**Serum proteome of domestic pigs after myocardial infarction with reperfusion**

Serum was collected from domestic pigs that underwent coronary ischaemia followed by reperfusion to produce a myocardial infarction. The animals received standard post-infarction drugs (a statin, an anti-platelet agent, an ACE inhibitor and a beta-blocker) plus either vehicle or AZD8329. AZD8329 is an oral inhibitor of 11β-hydroxysteroid dehydrogenase type 1, the enzyme that regenerates active cortisol from inactive cortisone inside cells. Proteins were measured by label-free data-independent acquisition mass spectrometry, and samples from both treatment arms are combined here.

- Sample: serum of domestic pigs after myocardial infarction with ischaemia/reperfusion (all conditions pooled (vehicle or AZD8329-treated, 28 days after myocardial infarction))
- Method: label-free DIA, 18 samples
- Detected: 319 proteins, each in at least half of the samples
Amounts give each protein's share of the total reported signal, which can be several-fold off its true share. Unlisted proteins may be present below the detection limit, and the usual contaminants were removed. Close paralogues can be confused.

Albumin (ALB): 29%; Serotransferrin (TF): 7.4%; SERPIN domain-containing protein (LOC396685): 6.1%; Apolipoprotein A-I (APOA1): 5.4%; Haptoglobin (HP): 4%; Ig-like domain-containing protein (A0A8W4FIK4): 3.6%; Ig-like domain-containing protein (A0A8W4FRI5): 3.2%; Alpha-2-macroglobulin (A2M): 3.2%; Alpha-1-acid glycoprotein (ORM1): 2.5%; Immunoglobulin heavy constant mu (IGHM): 1.6%; Ig-like domain-containing protein (A0A8W4FF43): 1.6%; Hemopexin (HPX): 1.5%; Alpha-1-antichymotrypsin 2 (SERPINA3-2): 1.3%; Complement C3 (C3): 1.3%; Ig-like domain-containing protein (A0A287A4Y3): 1.3%; Ig-like domain-containing protein (LOC100125542): 1.2%; SERPIN domain-containing protein (LOC396684): 1.1%; Histidine-rich glycoprotein (HRG): 1.1%; Ig lambda chain C region (P01846): 1.1%; SERPIN domain-containing protein (LOC100156325): 0.95%; Ig-like domain-containing protein (A0A075B7H9): 0.93%; Alpha-1-antitrypsin (SERPINA1): 0.84%.
A2ML1 protein (PZP): 0.84%; SERPIN domain-containing protein (LOC100153899): 0.73%; Ig-like domain-containing protein (A0A8W4FHY5): 0.72%; Ig-like domain-containing protein (A0A8W4FKJ9): 0.7%; Transthyretin (TTR): 0.62%; Alpha-1B-glycoprotein (A1BG): 0.6%; Vitamin D-binding protein (GC): 0.54%; Hemoglobin subunit beta (HBB): 0.54%; Inter-alpha-trypsin inhibitor heavy chain H4 (ITIH4): 0.46%; Hemoglobin subunit alpha (HBA): 0.46%; Apolipoprotein C-III (APOC3): 0.45%; Plasminogen (PLG): 0.41%; Fibronectin (FN1): 0.39%; Antithrombin-III (SERPINC1): 0.37%; Alpha-2-HS-glycoprotein (AHSG): 0.37%; Protein AMBP (AMBP): 0.33%; Ig-like domain-containing protein (A0A075B7J0): 0.33%; SERPIN domain-containing protein (LOC106504547): 0.32%; C1q domain-containing protein (LOC110258310): 0.31%; Hermansky-Pudlak syndrome 3 protein homolog (CP): 0.3%; Inter-alpha-trypsin inhibitor heavy chain H1 (ITIH1): 0.29%; Complement factor H (CFH): 0.27%.
IgG heavy chain (A0A5G2QXT5): 0.26%; SERPIN domain-containing protein (LOC106504545): 0.25%; Clusterin (CLU): 0.25%; Alpha-fetoprotein (AFP): 0.24%; Apolipoprotein F (ApoN): 0.24%; Amine oxidase (LOC110256000): 0.22%; Ig-like domain-containing protein (A0A8W4FGK7): 0.22%; Vitronectin (VTN): 0.21%; Complement factor B (CFB): 0.2%; Beta-2-glycoprotein 1 (APOH): 0.2%; C4b-binding protein alpha chain (C4BPA): 0.19%; Apolipoprotein R (APOR): 0.19%; Ig-like domain-containing protein (A0A075B7I6): 0.18%; Inter-alpha-trypsin inhibitor heavy chain H2 (ITIH2): 0.18%; Joining chain of multimeric IgA and IgM (JCHAIN): 0.17%; CD5 molecule like (CD5L): 0.16%; Complement C1q and tumor necrosis factor-related protein 9A (LOC110258312): 0.15%; Gelsolin (GSN): 0.15%; C1q domain-containing protein (LOC110258309): 0.15%; Ig-like domain-containing protein (A0A075B7I9): 0.15%; Glutathione peroxidase (GPX3): 0.14%; Heparin cofactor 2 (SERPIND1): 0.14%.
Ig-like domain-containing protein (A0A287A3T6): 0.13%; Fetuin B (FETUB): 0.13%; Prothrombin (F2): 0.12%; Complement C4A (Rodgers blood group) (C4A): 0.11%; Adiponectin, C1Q and collagen domain containing (ADIPOQ): 0.11%; Ig-like domain-containing protein (A0A8W4FEL9): 0.11%; Inter-alpha-trypsin inhibitor heavy chain 3 (ITIH3): 0.1%; Coagulation factor XII (F12): 0.098%; Apolipoprotein A-II (APOA2): 0.095%; Serpin family F member 2 (SERPINF2): 0.095%; Complement factor I (CFI): 0.094%; Kininogen 1 (KNG1): 0.088%; Serpin family G member 1 (SERPING1): 0.088%; Kallikrein B1 (KLKB1): 0.085%; Ig-like domain-containing protein (LOC100523213): 0.083%; Maltase-glucoamylase (MGAM): 0.082%; Retinol-binding protein 4 (RBP4): 0.077%; Complement component C9 (C9): 0.074%; C-type lectin domain family 3 member B (CLEC3B): 0.073%; Vitamin K-dependent protein S (PROS1): 0.07%; Apolipoprotein E (APOE): 0.07%; Inhibitor of carbonic anhydrase (INHCA): 0.066%.
Ig-like domain-containing protein (A0A287AUR4): 0.065%; Apolipoprotein M (APOM): 0.06%; Lumican (LUM): 0.06%; Ig-like domain-containing protein (I3L6U3): 0.06%; Ig-like domain-containing protein (A0A8W4FMI6): 0.059%; Apolipoprotein B (APOB): 0.059%; Ig-like domain-containing protein (F1STC3): 0.057%; Afamin (AFM): 0.057%; Ig-like domain-containing protein (A0A287BH28): 0.056%; Platelet factor 4 (PF4): 0.055%; Carboxypeptidase B2 (CPB2): 0.053%; Apolipoprotein A-IV (APOA4): 0.053%; Apolipoprotein D (APOD): 0.053%; Angiotensinogen (AGT): 0.052%; Vitamin K-dependent protein C (PROC): 0.05%; Coagulation factor X (F10): 0.049%; Complement C8 gamma chain (C8G): 0.049%; Complement component C7 (C7): 0.046%; Corticosteroid-binding globulin (Serpina6): 0.041%; Complement C8 alpha chain (C8A): 0.039%; Ig-like domain-containing protein (A0A8W4FHQ3): 0.038%; Complement C5a anaphylatoxin (C5): 0.037%.
BPTI/Kunitz inhibitor domain-containing protein (LOC100158011): 0.036%; Ig-like domain-containing protein (A0A5G2R1F2): 0.036%; Alpha-2-glycoprotein 1, zinc-binding (AZGP1): 0.035%; Ig-like domain-containing protein (A0A8W4FC67): 0.035%; Ig-like domain-containing protein (A0A8W4FQ38): 0.034%; complement subcomponent C1r (C1R): 0.034%; Complement component 4 binding protein beta (C4BPB): 0.033%; Carboxypeptidase N subunit 2 (CPN2): 0.032%; Complement C1q C chain (C1QC): 0.032%; Coagulation factor IX (F9): 0.032%; Sulfhydryl oxidase (QSOX1): 0.032%; Complement component C6 (C6): 0.032%; Ig-like domain-containing protein (A0A287BNX9): 0.031%; Serpin family F member 1 (SERPINF1): 0.029%; Immunoglobulin lambda-like polypeptide 5 (A0A286ZNH4): 0.028%; HGF activator (HGFAC): 0.027%; Complement C1q B chain (C1QB): 0.027%; Platelet basic protein (PPBP): 0.027%; Ig-like domain-containing protein (A0A287AWH3): 0.026%; Galectin-3-binding protein (LGALS3BP): 0.024%; IgG constant region (A0A287ATT2): 0.023%; Phosphatidylinositol-glycan-specific phospholipase D (GPLD1): 0.023%.
Complement C1s (C1S): 0.023%; Ig-like domain-containing protein (A0A5G2Q7F8): 0.023%; Paraoxonase (PON1): 0.021%; Serum amyloid P-component (APCS): 0.021%; Ig-like domain-containing protein (A0A287ALJ6): 0.021%; von Willebrand factor (VWF): 0.02%; Acid-labile subunit (IGFALS): 0.02%; Coagulation factor V (F5): 0.02%; Complement C3 (LOC100517145): 0.02%; Fibulin-1 (FBLN1): 0.02%; Amine oxidase (LOC100520329): 0.019%; Plasma serine protease inhibitor preproprotein (SERPINA5): 0.019%; Thyroxine-binding globulin (SERPINA7): 0.019%; Extracellular matrix protein 1 (ECM1): 0.019%; Complement component C8 beta chain (C8B): 0.018%; Thrombospondin 1 (THBS1): 0.018%; Ig-like domain-containing protein (A0A287AA42): 0.018%; Fibrinogen beta chain (FGB): 0.018%; Beta-2-microglobulin (B2M): 0.018%; Mannose-binding protein C (MBL2): 0.017%; Perilipin 5 (PLIN5): 0.016%; Serglycin (SRGN): 0.015%.
Ig-like domain-containing protein (A0A287ANX9): 0.015%; Monocyte differentiation antigen CD14 (CD14): 0.015%; Mannose-binding protein A (MBL1): 0.014%; Pantetheinase (VNN3): 0.014%; Fibrinogen alpha chain (FGA): 0.014%; Secreted phosphoprotein 24 (SPP2): 0.014%; Lipopolysaccharide-binding protein (LBP): 0.013%; Complement C2 (C2): 0.013%; Alpha-fetoprotein isoform 1 (LOC102166306): 0.012%; Cysteine rich secretory protein 3 (CRISP3): 0.012%; Ig-like domain-containing protein (A0A287APG4): 0.012%; Apolipoprotein C-II (APOC4): 0.012%; Insulin-like growth factor-binding protein 3 (IGFBP3): 0.011%; Complement factor properdin (CFP): 0.011%; Ficolin-2 (FCN2): 0.01%; C4b-binding protein alpha chain isoform X1-like (I3LKJ7): 0.0094%; Actin, cytoplasmic 1 (ACTB): 0.0091%; Fibrinogen gamma chain (FGG): 0.009%; Interleukin 1 receptor accessory protein (IL1RAP): 0.0087%; Phospholipid transfer protein (PLTP): 0.0086%; Thrombospondin 4 (THBS4): 0.0086%; C-reactive protein (CRP): 0.0084%.
Phosphatidylcholine-sterol acyltransferase (LCAT): 0.0083%; Hyaluronan binding protein 2 (HABP2): 0.0081%; Folate receptor alpha (FOLR1): 0.008%; Serum amyloid A-4 protein (SAA4): 0.0075%; N-acetylmuramoyl-L-alanine amidase (PGLYRP2): 0.007%; Carboxypeptidase N catalytic chain (CPN1): 0.007%; Apolipoprotein C-II (APOC2): 0.0066%; Ig-like domain-containing protein (A0A287ARL5): 0.0062%; CD93 molecule (CD93): 0.006%; Ig-like domain-containing protein (A0A5G2R9V1): 0.0059%; Phosphatidylcholine-sterol acyltransferase (LCAT): 0.0058%; Serum amyloid A-2 protein (SAA2): 0.0057%; Pancreatic alpha-amylase (AMY2): 0.0057%; Complement C1q subcomponent subunit A (C1QA): 0.0057%; Golgi membrane protein 1 (GOLM1): 0.0057%; Insulin-like growth factor-binding protein 2 (IGFBP2): 0.0052%; Biotinidase (BTD): 0.005%; Glycoprotein 2 (GP2): 0.005%; Ig-like domain-containing protein (A0A287BC50): 0.0049%; Prenylcysteine oxidase 1 (PCYOX1): 0.0048%; CutA divalent cation tolerance homolog (CUTA): 0.0047%; Coagulation factor XI (F11): 0.0046%.
Catalase (CAT): 0.0046%; MBL associated serine protease 2 (MASP2): 0.0045%; Ig-like domain-containing protein (A0A287ANU5): 0.0044%; Legumain (LGMN): 0.0044%; Cystatin C (CST3): 0.004%; Procollagen C-endopeptidase enhancer (PCOLCE): 0.004%; Peptidase D (PEPD): 0.0039%; Endogenous retrovirus group V member 2 Env polyprotein (LOC100624077): 0.0039%; Exostosin like glycosyltransferase 2 (EXTL2): 0.0037%; Lymphocyte cytosolic protein 1 (LCP1): 0.0036%; Coagulation factor XIII B chain (F13B): 0.0036%; Complement factor D (CFD): 0.0035%; Vascular cell adhesion molecule 1 (VCAM1): 0.0035%; M20_dimer domain-containing protein (LOC100519130): 0.0035%; Neural EGFL like 2 (NELL2): 0.0035%; Catalase (CAT): 0.0034%; Proteoglycan 4 (PRG4): 0.0033%; Insulin-like growth factor 2 (IGF2): 0.0033%; Carbonic anhydrase (CA2): 0.0033%; Proteasome subunit alpha type (PSMA1): 0.0032%; Transforming growth factor-beta-induced protein ig-h3 (TGFBI): 0.0032%; Aminopeptidase N (ANPEP): 0.0031%.
Hepatocyte growth factor-like protein (MST1): 0.0031%; Neural cell adhesion molecule 1 (NCAM1): 0.0031%; Fms related receptor tyrosine kinase 4 (FLT4): 0.0031%; Heparan sulfate proteoglycan 2 (HSPG2): 0.003%; Proteasome subunit alpha type (PSMA2): 0.003%; Calcium voltage-gated channel auxiliary subunit alpha2delta 1 (CACNA2D1): 0.003%; Sphingomyelin phosphodiesterase acid like 3B (SMPDL3B): 0.003%; Cadherin-5 (CDH5): 0.003%; EGF containing fibulin extracellular matrix protein 1 (EFEMP1): 0.003%; MBL associated serine protease 1 (MASP1): 0.0029%; Proteasome subunit alpha type (PSMA4): 0.0027%; Betaine--homocysteine S-methyltransferase 1 (BHMT): 0.0027%; L-lactate dehydrogenase B chain (LDHB): 0.0027%; Creatine kinase M-type (CKM): 0.0027%; Arylsulfatase G (ARSG): 0.0026%; Adipocyte plasma membrane-associated protein (APMAP): 0.0026%; CCN family member 2 (CCN2): 0.0026%; Polymeric immunoglobulin receptor (PIGR): 0.0026%; Superoxide dismutase (SOD3): 0.0026%; Vinculin (VCL): 0.0025%; CD44 antigen (CD44): 0.0025%; Proteasome subunit alpha type (PSMA7): 0.0025%.
Alpha-mannosidase (MAN2B1): 0.0024%; Ig-like domain-containing protein (A0A8W4FGI9): 0.0024%; N(4)-(Beta-N-acetylglucosaminyl)-L-asparaginase (AGA): 0.0023%; CD109 molecule (CD109): 0.0022%; Proprotein convertase subtilisin/kexin type 9 (PCSK9): 0.0022%; Ig-like domain-containing protein (A0A287AYC4): 0.0021%; Peptidase inhibitor 16 (PI16): 0.0021%; Coagulation factor VII (F7): 0.0021%; Angiotensin-converting enzyme (ACE): 0.0021%; Collagen type VI alpha 3 chain (COL6A3): 0.0021%; Ig-like domain-containing protein (A0A075B7I5): 0.0021%; Peroxiredoxin-2 (PRDX2): 0.002%; Profilin (PFN1): 0.0019%; Proteasome subunit beta (PSMB1): 0.0019%; Tyrosine 3-monooxygenase/tryptophan 5-monooxygenase activation protein zeta (YWHAZ): 0.0019%; Cell adhesion molecule L1 like (CHL1): 0.0018%; Protein C receptor (PROCR): 0.0018%; Olfactomedin like 3 (OLFML3): 0.0018%; Periostin (POSTN): 0.0017%; Ribonuclease 4 (RNASE4): 0.0017%; ABI family member 3 binding protein (ABI3BP): 0.0017%; Collectin subfamily member 11 (COLEC11): 0.0017%.
Fructose-bisphosphate aldolase (ALDOB): 0.0016%; Oviduct-specific glycoprotein (OVGP1): 0.0016%; Proteasome subunit alpha type (PSMA6): 0.0016%; Fibrinogen like 1 (FGL1): 0.0016%; ADAM metallopeptidase with thrombospondin type 1 motif 13 (ADAMTS13): 0.0016%; Multifunctional fusion protein (PKM): 0.0016%; Cartilage intermediate layer protein 2 (CILP2): 0.0016%; Hexose-6-phosphate dehydrogenase/glucose 1-dehydrogenase (H6PD): 0.0016%; Insulin-like growth factor 1 (IGF1): 0.0016%; Transferrin receptor protein 1 (TFRC): 0.0016%; Insulin like growth factor 2 receptor (IGF2R): 0.0015%; 78 kDa glucose-regulated protein (HSPA5): 0.0015%; Cathepsin B (CTSB): 0.0015%; Protein disulfide-isomerase (PDIA3): 0.0015%; LRRCT domain-containing protein (A0A8W4FMA6): 0.0014%; Serpin family I member 1 (SERPINI1): 0.0014%; Actin, alpha skeletal muscle (ACTA1): 0.0014%; Myocilin (MYOC): 0.0013%; Platelet-activating factor acetylhydrolase (PLA2G7): 0.0013%; Nidogen 1 (NID1): 0.0012%; Proteasome subunit alpha type-5 (PSMA5): 0.0012%; Laminin subunit beta 1 (LAMB1): 0.0012%.
Peptidase S1 domain-containing protein (LOC100154047): 0.0012%; Plasminogen activator inhibitor 1 (SERPINE1): 0.0012%; Collagen type VI alpha 1 chain (COL6A1): 0.0011%; Biliverdin reductase B (BLVRB): 0.0011%; Procathepsin L (CTSL): 0.0011%; Thyrotropin releasing hormone degrading enzyme (TRHDE): 0.0011%; Dihydropyrimidinase (DPYS): 0.001%; Cytosol aminopeptidase (LAP3): 0.001%; C-type lectin domain containing 11A (CLEC11A): 0.00099%; Proteasome subunit beta (PSMB8): 0.00096%; N-sulfoglucosamine sulfohydrolase (SGSH): 0.00094%; Triosephosphate isomerase (TPI1): 0.00093%; Glyceraldehyde-3-phosphate dehydrogenase (GAPDH): 0.00092%; Cathepsin C (CTSC): 0.00091%; Peptidyl-prolyl cis-trans isomerase A (PPIA): 0.00089%; Cadherin-1 (CDH1): 0.00083%; Fructose-bisphosphate aldolase (ALDOA): 0.00083%; L-lactate dehydrogenase A chain (LDHA): 0.00082%; Vasorin (VASN): 0.00082%; 72 kDa type IV collagenase (MMP2): 0.00081%; Leukocyte elastase inhibitor (SERPINB1): 0.0008%; protein-tyrosine-phosphatase (PTPRG): 0.00079%.
Aminopeptidase (ERAP1): 0.00075%; Endoplasmin (HSP90B1): 0.00075%; Acetyl-CoA acetyltransferase 2 (ACAT2): 0.00066%; Dipeptidase 2 (DPEP2): 0.00062%; Proteasome subunit alpha type (PSMA3): 0.00057%; Ig-like domain-containing protein (A0A287BMT4): 0.00057%; Tenascin XB (TNXB): 0.00053%; Heat shock 70 kDa protein 6 (HSPA6): 0.0005%; phosphopyruvate hydratase (ENO1): 0.00049%; Insulin-like growth factor-binding protein 5 (IGFBP5): 0.00048%; WD repeat domain 1 (WDR1): 0.00019%.

Albumin, serotransferrin, apolipoprotein A-I, haptoglobin and many immunoglobulin and serpin family members lead the list, as expected for serum. Several acute-phase proteins rank high, including haptoglobin, alpha-1-acid glycoprotein, alpha-1-antichymotrypsin and alpha-2-macroglobulin. Many pig proteins carry only generic database names such as 'Ig-like domain-containing protein' or 'SERPIN domain-containing protein', and low levels of haemoglobin chains likely reflect some haemolysis during blood handling.